# Homo sapiens TRAP1 Heat shock protein 75 kDa, mitochondrial (entries 1 to 241 of 1207)

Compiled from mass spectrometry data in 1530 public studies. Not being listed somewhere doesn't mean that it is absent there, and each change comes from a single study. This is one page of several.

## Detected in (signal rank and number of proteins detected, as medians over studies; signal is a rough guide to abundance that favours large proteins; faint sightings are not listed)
- patient-derived tumoroids: rank 2 of 6600 (1 study)
- MUTZ-3 cells: rank 5 of 4200 (1 study)
- CHP-212 cells: rank 4 of 1900 (1 study)
- A375R cells: rank 11 of 5600 (1 study)
- iPSC-derived midbrain progenitor cells: rank 17 of 6700 (1 study)
- lymphoma cell lines: rank 21 of 9100 (1 study)
- intrahepatic cholangiocarcinoma cell lines: rank 12 of 2700 (1 study)
- HEL cells: rank 19 of 5500 (1 study)
- prostate cancer organoids: rank 25 of 7100 (1 study)
- brain organoids (Homo sapiens with Oropouche virus): rank 22 of 5200 (1 study)
- transplanted colon organoids: rank 30 of 4700 (1 study)
- LP-1 cells: rank 42 of 8100 (1 study)
- dentate gyrus: rank 34 of 4900 (1 study)
- hTERT-BJ-5ta fibroblasts: rank 24 of 2300 (1 study)
- trophectoderm-like cells: rank 48 of 8600 (1 study)
- colon goblet cells: rank 45 of 6800 (1 study)
- olfactory mucosa: rank 36 of 3300 (1 study)
- liver metastasis: rank 53 of 7000 (1 study)
- OPM-2 cells: rank 58 of 8100 (1 study)
- cardiac microtissue: rank 38 of 3300 (1 study)
- embryo: rank 26 of 1200 (1 study)
- SW1463 cells: rank 75 of 8600 (1 study)
- maternal-fetal contact region: rank 29 of 1200 (1 study)
- neuroepithelial stem cells: rank 54 of 3200 (1 study)
- PSN1 cells: rank 91 of 8900 (1 study)
- Flp-In 293 cells: rank 86 of 7700 (1 study)
- GSC456 glioblastoma stem cells: rank 83 of 7000 (1 study)
- endometrium: rank 63 of 4000 (1 study)
- Purkinje cells: rank 59 of 3400 (1 study)
- JJN-3 cells: rank 94 of 8400 (1 study)
- brainstem: rank 65 of 4000 (1 study)
- glioma stem cells: rank 87 of 7000 (3 studies, 64 to 390)
- KM12SM cells: rank 86 of 6700 (1 study)
- AGS cells: rank 77 of 5300 (3 studies, 55 to 710)
- EGI-1 cells: rank 82 of 5800 (1 study)
- brain microvascular endothelial cells: rank 76 of 4900 (5 studies, 60 to 640)
- HEK293 Flp-In cells: rank 100 of 8400 (1 study)
- T-REx-293 cells: rank 95 of 7100 (2 studies, 5 to 180)
- LS180 cells: rank 130 of 11000 (1 study)
- osteosarcoma cells: rank 110 of 7100 (1 study)
- 293T cells (Homo sapiens with Severe acute respiratory syndrome coronavirus 2): rank 110 of 7600 (1 study)
- LS1034 cells: rank 120 of 7900 (1 study)
- brain parenchyma: rank 32 of 570 (1 study)
- A673 cells: rank 100 of 5900 (2 studies, 50 to 160)
- SU.86.86 cells: rank 120 of 7900 (1 study)
- NB1 cells: rank 130 of 8300 (2 studies, 31 to 220)
- endometrial organoids: rank 45 of 1100 (1 study)
- KM12C cells: rank 120 of 6800 (1 study)
- trigeminal ganglion: rank 68 of 2300 (1 study)
- astrocytes: rank 93 of 4000 (3 studies, 35 to 560)
- KYSE-270 cells: rank 130 of 8300 (1 study)
- occipital cortex: rank 93 of 3800 (1 study)
- NCI-H929 cells: rank 140 of 8500 (1 study)
- BE(2)-C cells: rank 120 of 5400 (2 studies, 5 to 230)
- UPMM3 cells: rank 90 of 3200 (1 study)
- temporal lobe: rank 98 of 3800 (1 study)
- HT-29 cells: rank 140 of 7100 (6 studies, 7 to 2200)
- adrenal gland: rank 130 of 6300 (3 studies, 71 to 390)
- UMRC-2 cells: rank 80 of 2400 (1 study)
- LUHMES cells: rank 110 of 4700 (2 studies, 83 to 140)
- neural stem cells: rank 150 of 8400 (2 studies, 50 to 260)
- RD cells: rank 150 of 7700 (2 studies, 62 to 240)
- brain capillary: rank 34 of 390 (1 study)
- Calu-3 cells: rank 150 of 7400 (2 studies, 110 to 190)
- vertebra bone marrow: rank 130 of 5400 (1 study)
- LS174T cells: rank 120 of 4700 (2 studies, 20 to 230)
- BT-474 cells: rank 140 of 5800 (4 studies, 22 to 360)
- UPMM2 cells: rank 100 of 3000 (1 study)
- H460 cells: rank 130 of 4800 (2 studies, 13 to 240)
- induced hepatocytes: rank 150 of 5900 (1 study)
- oocytes: rank 87 of 1900 (1 study)
- articular chondrocytes: rank 170 of 7200 (1 study)
- anus: rank 100 of 2600 (1 study)
- stratum corneum: rank 120 of 3500 (1 study)
- SK-BR-3 cells: rank 150 of 5600 (3 studies, 80 to 340)
- bladder cancer cell lines: rank 140 of 4900 (1 study)
- pelvis bone marrow: rank 150 of 5500 (1 study)
- OCI-Ly1 cells: rank 180 of 7900 (1 study)
- cultured cancer cells: rank 190 of 8300 (1 study)
- EA.hy926 cells: rank 190 of 7900 (2 studies, 30 to 350)
- HAP1 cells: rank 180 of 7000 (12 studies, middle half 38 to 340)
- trophoblast stem cells: rank 160 of 5200 (2 studies, 70 to 240)
- cerebral arteries: rank 45 of 430 (1 study)
- proximal tubular epithelial cells: rank 170 of 6400 (1 study)
- SF188 cells: rank 120 of 2800 (1 study)
- prostate cancer cells: rank 160 of 4500 (4 studies, 7 to 700)
- 293T cells: rank 170 of 5400 (2 studies, 100 to 240)
- BT12 cells: rank 110 of 2400 (1 study)
- 1321N1 cells: rank 240 of 11000 (1 study)
- SK-N-BE(2) cells: rank 190 of 6600 (2 studies, 170 to 210)
- aortic smooth muscle cells: rank 170 of 5300 (1 study)
- NUGC-4 cells: rank 120 of 2300 (1 study)
- TT cells: rank 220 of 8100 (1 study)
- stem cell-derived cerebral organoids: rank 180 of 5600 (1 study)
- pelvis: rank 180 of 5400 (1 study)
- pancreatic cancer cells: rank 190 of 6300 (3 studies, 2 to 320)
- A549-hACE2 cells: rank 200 of 6700 (1 study)
- thrombus: rank 120 of 2300 (1 study)
- germinal vesicle oocytes: rank 190 of 6000 (1 study)
- Huh7 cells (Homo sapiens with MERS coronavirus): rank 210 of 6900 (1 study)
- vertebra: rank 190 of 5700 (1 study)
- A549 cells (Homo sapiens with Human adenovirus C serotype 5): rank 190 of 5600 (1 study)
- 2-cell embryo: rank 200 of 6100 (1 study)
- pheochromocytoma cells: rank 150 of 3600 (1 study)
- LNCaP cells: rank 180 of 5000 (8 studies, middle half 130 to 220)
- NUGC cells: rank 120 of 2200 (1 study)
- A549-hACE2 cells (Homo sapiens with Severe acute respiratory syndrome coronavirus 2): rank 210 of 6700 (1 study)
- NCI-H292 cells: rank 120 of 2000 (1 study)
- 451Lu cells: rank 160 of 4000 (1 study)
- carotid atherosclerotic plaque: rank 170 of 4400 (1 study)
- HL-60 cells: rank 180 of 4600 (6 studies, 120 to 520)
- H441 cells: rank 230 of 7600 (3 studies, 59 to 480)
- HepG2 cells: rank 200 of 5800 (21 studies, middle half 89 to 420)
- RPMI-8226 cells: rank 190 of 4900 (3 studies, 120 to 240)
- motor cortex: rank 150 of 3000 (1 study)
- Merkel cell carcinoma xenograft tumor (Homo sapiens with Mus musculus): rank 280 of 11000 (1 study)
- K562 cells: rank 210 of 5900 (24 studies, middle half 110 to 320)
- SW1990 cells: rank 230 of 7000 (1 study)
- seminal vesicle: rank 120 of 1800 (1 study)
- HEK293A cells: rank 180 of 4400 (1 study)
- induced neurons: rank 210 of 5900 (5 studies, 150 to 1100)
- gastric cancer cell lines: rank 240 of 7500 (1 study)
- parietal cortex: rank 170 of 3700 (1 study)
- VL-17A cells: rank 220 of 6100 (1 study)
- MIA PaCa-2 cells: rank 200 of 5100 (13 studies, middle half 140 to 360)
- decidua: rank 120 of 1900 (1 study)
- SK-MEL-2 cells: rank 240 of 6600 (1 study)
- Calu-3 cells (Homo sapiens with Severe acute respiratory syndrome coronavirus 2): rank 250 of 7400 (4 studies, 170 to 630)
- skin tumor: rank 170 of 3500 (2 studies, 74 to 270)
- HCT116 cells: rank 210 of 5100 (34 studies, middle half 160 to 270)
- differentiated neurons: rank 170 of 3200 (1 study)
- SW620 cells: rank 210 of 5000 (6 studies, 29 to 370)
- VCaP cells: rank 240 of 6300 (2 studies, 37 to 440)
- UPMD2 cells: rank 170 of 3200 (1 study)
- N/TERT-1 keratinocytes: rank 250 of 6900 (1 study)
- HD-MB03 cells: rank 200 of 4300 (2 studies, 11 to 390)
- HepAD38 cells: rank 200 of 4400 (1 study)
- PEO1 cells: rank 240 of 6300 (1 study)
- PLB-985 cells: rank 230 of 5900 (1 study)
- myocardium: rank 160 of 2800 (1 study)
- HEK293 cells: rank 220 of 5300 (52 studies, middle half 170 to 320)
- OMM2.3 cells: rank 180 of 3300 (1 study)
- ovarian clear cell carcinoma cells: rank 240 of 6100 (1 study)
- D283 Med cells: rank 300 of 9600 (1 study)
- NALM-6 cells: rank 280 of 8100 (1 study)
- HMy2.C1R cells: rank 280 of 7700 (1 study)
- SK-N-BE(2) cells (Homo sapiens with Human alphaherpesvirus 3): rank 240 of 5600 (1 study)
- colon organoids: rank 180 of 3300 (3 studies, 20 to 1300)
- anterior lens capsule: rank 240 of 5500 (1 study)
- Expi293F cells: rank 190 of 3400 (1 study)
- ABC-1 cells: rank 190 of 3300 (1 study)
- HEK293T cells: rank 230 of 5100 (48 studies, middle half 150 to 400)
- skull: rank 210 of 4200 (2 studies, 160 to 270)
- acute myeloid leukemia cells: rank 210 of 4300 (1 study)
- LNCaP-abl cells: rank 140 of 1900 (1 study)
- cancer cell lines: rank 270 of 6900 (2 studies, 220 to 320)
- MCF7 and T47D cells: rank 280 of 7400 (1 study)
- CHLA-266 cells: rank 170 of 2700 (1 study)
- AsPC-1 cells: rank 210 of 4000 (3 studies, 160 to 260)
- KG-1 cells: rank 260 of 6000 (1 study)
- KBM-7 cells: rank 290 of 7500 (1 study)
- OECM-1 cells: rank 270 of 6700 (1 study)
- CD4+ T cells: rank 240 of 5200 (4 studies, 35 to 1200)
- NCM460 cells: rank 120 of 1300 (1 study)
- endothelial colony forming cells: rank 310 of 8300 (1 study)
- LM3 cells: rank 250 of 5300 (1 study)
- 22Rv1 cells: rank 240 of 5100 (9 studies, middle half 170 to 390)
- A549-ACE2 cells: rank 260 of 5700 (3 studies, 230 to 690)
- GP2d cells: rank 270 of 6200 (1 study)
- SIG-M5 cells: rank 260 of 5800 (1 study)
- MDA-MB-435 cells: rank 160 of 2000 (1 study)
- RKO cells: rank 250 of 5200 (9 studies, middle half 210 to 300)
- HK-2 cells: rank 240 of 4600 (2 studies, 160 to 310)
- LNCaP AI cells: rank 280 of 6700 (1 study)
- KM12L4a cells: rank 260 of 5600 (1 study)
- enteroids: rank 280 of 6300 (1 study)
- HMC3 cells: rank 320 of 8100 (2 studies, 220 to 410)
- epidermal keratinocytes: rank 200 of 3400 (2 studies, 64 to 340)
- SW1710 cells: rank 180 of 2500 (1 study)
- iPSC-derived astrocytes: rank 290 of 6800 (4 studies, 21 to 550)
- SW480 cells: rank 290 of 6500 (9 studies, middle half 190 to 420)
- low-grade serous ovarian cancer cells: rank 210 of 3400 (1 study)
- Huh7 cells: rank 300 of 6900 (13 studies, middle half 280 to 600)
- urothelial tumor cells: rank 220 of 3700 (1 study)
- A1847 cells: rank 240 of 4400 (1 study)
- kidney tubulointerstitium: rank 300 of 6800 (1 study)
- Huh1 cells: rank 280 of 5900 (2 studies, 110 to 460)
- iPSC-derived cardioids: rank 250 of 4600 (1 study)
- interventricular septum: rank 280 of 5400 (1 study)
- T cells: rank 230 of 3700 (7 studies, 15 to 680)
- A549-ACE2 cells (Homo sapiens with Severe acute respiratory syndrome coronavirus 2): rank 280 of 5700 (3 studies, 280 to 730)
- medulla oblongata: rank 200 of 2900 (1 study)
- Hep3B2.1-7 cells: rank 310 of 6600 (1 study)
- SNU-C5 cells (Homo sapiens with Escherichia coli): rank 360 of 9100 (1 study)
- perirhinal cortex: rank 270 of 4900 (1 study)
- NCI-H23 cells: rank 280 of 5400 (2 studies, 140 to 420)
- A549 cells (Homo sapiens with Influenza A virus): rank 320 of 7100 (4 studies, 210 to 590)
- skull bone marrow: rank 250 of 4300 (1 study)
- ME-1 cells: rank 290 of 5800 (1 study)
- KMS-34 cells: rank 260 of 4700 (1 study)
- T47D cells: rank 250 of 4300 (8 studies, middle half 210 to 400)
- JeKo-1 cells: rank 290 of 5500 (1 study)
- MKL-1 cells (Homo sapiens with Merkel cell polyomavirus): rank 250 of 3900 (1 study)
- colon cancer cells: rank 310 of 6100 (1 study)
- differentiated neural progenitor cells: rank 300 of 5900 (1 study)
- BT-549 cells: rank 300 of 5900 (4 studies, 120 to 450)
- blastocyst: rank 300 of 5800 (1 study)
- induced pluripotent stem cells: rank 330 of 7000 (20 studies, middle half 250 to 470)
- hCMEC/D3 cells: rank 290 of 5500 (2 studies, 46 to 540)
- A549 cells (Homo sapiens with Simian adenovirus Y25 with Severe acute respiratory syndrome coronavirus 2): rank 320 of 6400 (1 study)
- SW48 cells: rank 230 of 3400 (1 study)
- lymphoblastoid cells: rank 240 of 3600 (2 studies, 170 to 310)
- embryonic stem cells: rank 340 of 7100 (6 studies, 160 to 890)
- RH36 cells: rank 260 of 4300 (1 study)
- gingival crevicular fluid (Homo sapiens with microbial community): rank 200 of 2500 (1 study)
- 92-1 cells: rank 220 of 2900 (1 study)
- colorectal cancer organoids: rank 270 of 4600 (4 studies, 110 to 620)
- urothelial tumoroids: rank 250 of 3800 (1 study)
- SD-1 cells: rank 310 of 5700 (1 study)
- A2780 cells: rank 320 of 6100 (4 studies, 50 to 420)
- MCF7 cells: rank 260 of 4200 (37 studies, middle half 170 to 370)
- H4 neuroglioma cells: rank 240 of 3500 (1 study)
- QBI-293 cells: rank 340 of 7000 (1 study)
- A549 cells: rank 320 of 6200 (32 studies, middle half 280 to 430)
- Huh7 cells (Homo sapiens with SARS coronavirus): rank 330 of 6500 (1 study)
- PC-3 and PC-3M cells: rank 210 of 2600 (1 study)
- K029A cells: rank 340 of 6600 (1 study)
- Ewing sarcoma xenograft tumors (Homo sapiens with Mus musculus): rank 320 of 5600 (1 study)
- iPSC-derived neural stem cells (Homo sapiens with Zika virus): rank 170 of 1500 (1 study)
- giant cell tumor of bone cells: rank 360 of 7000 (1 study)
- SK-N-BE(2)-C cells: rank 300 of 4700 (1 study)
- SNU-C5 cells: rank 380 of 8000 (1 study)
- OCI-AML2 cells: rank 310 of 5200 (2 studies, 250 to 380)
- exocrine pancreas: rank 330 of 5800 (2 studies, 67 to 590)
- thyroid: rank 200 of 2100 (2 studies, 110 to 280)
- HSC-6 cells: rank 250 of 3200 (1 study)
- Caco-2 cells (Homo sapiens with Severe acute respiratory syndrome coronavirus 2): rank 310 of 5100 (4 studies, 280 to 370)
- 1411H cells: rank 200 of 2100 (1 study)
- iPSC-derived cardiac cells: rank 360 of 6800 (1 study)
- SCC13 cells: rank 290 of 4400 (1 study)
- ovarian tumor: rank 370 of 7300 (3 studies, 11 to 800)